# SNU13 – NHP2-like protein 1, Bos taurus

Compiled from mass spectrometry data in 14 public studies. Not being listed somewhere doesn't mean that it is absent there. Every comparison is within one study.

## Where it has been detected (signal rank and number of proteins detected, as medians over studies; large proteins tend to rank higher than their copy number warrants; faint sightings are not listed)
• testis; rank 770 of 4400 (1 study)
• cumulus cells; rank 570 of 2100 (1 study)
• myoblasts; rank 850 of 4800 (1 study)
• peripheral blood lymphocytes; rank 550 of 1900 (1 study)
• blastocyst; rank 890 of 2200 (2 studies, 860 to 930)
• endometrial epithelial cells; rank 840 of 1700 (1 study)
• anterior pituitary; rank 1300 of 3800 (1 study)
• granulosa cells; rank 1700 of 4100 (1 study)
• arcuate nucleus; rank 1900 of 4300 (1 study)
• rumen epithelium; rank 1800 of 3000 (1 study)
• MDBK cells (Bos taurus with Caprine alphaherpesvirus 1); rank 2100 of 3100 (1 study)
• MDBK cells; rank 2100 of 3100 (1 study)
• kidney; rank 3300 of 5200 (1 study)

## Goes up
• blastocyst vs 8-12 cell stage — pools of 4 in vivo-developed embryos from Holstein donor cows — quantified only in blastocyst (n=4)